**Elongation factor 1-gamma (EEF1G) in Equus caballus**

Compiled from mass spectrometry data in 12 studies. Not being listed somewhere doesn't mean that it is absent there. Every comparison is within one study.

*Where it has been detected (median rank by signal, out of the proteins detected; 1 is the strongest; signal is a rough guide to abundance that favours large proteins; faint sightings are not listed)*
- conceptus  no. 47 of 730 (1 study)
- myofibroblasts  no. 180 of 3200 (1 study)
- superficial digital flexor tendon  no. 320 of 4600 (1 study)
- common digital extensor tendon  no. 290 of 3800 (1 study)
- deep digital flexor tendon  no. 300 of 3900 (1 study)
- right ventricle  no. 340 of 4600 (1 study)
- right atrium  no. 320 of 3900 (2 studies, 300 to 340)
- left atrium  no. 320 of 3100 (3 studies, 200 to 370)
- left ventricle  no. 360 of 3600 (2 studies, 320 to 380)
- articular cartilage  no. 330 of 3000 (1 study)
- seminal plasma  no. 170 of 550 (1 study)
- endometrium  no. 360 of 2000 (1 study)
- synovial fluid  no. 220 of 670 (1 study)
- yolk sac fluid  no. 220 of 660 (1 study)
- uterine fluid  no. 170 of 360 (1 study)
- dental pulp  no. 420 of 880 (1 study)

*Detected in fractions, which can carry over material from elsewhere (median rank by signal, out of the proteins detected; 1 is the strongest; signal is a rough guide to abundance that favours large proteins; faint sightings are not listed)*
- myofibroblasts, culture medium  no. 140 of 610 (1 study)
- co-culture, culture medium  no. 140 of 600 (1 study)